**Effect of antimycin A on the Saccharomyces cerevisiae proteome after 1 h of glucose starvation**

Budding yeast were shifted from glucose medium into glucose-free synthetic medium for one hour, either with antimycin A or without it. Antimycin A inhibits complex III of the mitochondrial respiratory chain, so treated cells cannot respire while they adapt to the loss of glucose.

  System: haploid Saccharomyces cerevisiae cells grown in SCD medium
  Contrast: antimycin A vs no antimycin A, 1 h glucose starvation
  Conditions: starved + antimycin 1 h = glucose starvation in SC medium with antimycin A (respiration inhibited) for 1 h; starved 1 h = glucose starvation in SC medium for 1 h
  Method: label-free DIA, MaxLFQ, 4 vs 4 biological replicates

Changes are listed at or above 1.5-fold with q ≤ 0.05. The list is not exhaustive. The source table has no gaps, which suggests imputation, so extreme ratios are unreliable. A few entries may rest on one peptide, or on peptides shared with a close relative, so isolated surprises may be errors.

Of 3308 proteins compared, 2 were higher and 3 lower in “starved + antimycin 1 h” than in “starved 1 h”.

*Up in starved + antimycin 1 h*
Symbol,Fold change,q
MLF3,2.9x,0.009
SPE1,1.6x,0.02

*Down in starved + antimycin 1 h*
Gene name,Fold change,q
TMA10,11x,0.002
HSP30,3.7x,0.0006
BTN2,3.5x,0.0006

TMA10, HSP30 and BTN2 are lower with antimycin A. These proteins rise within an hour of glucose withdrawal in respiring cells but barely change from growing levels when respiration is blocked.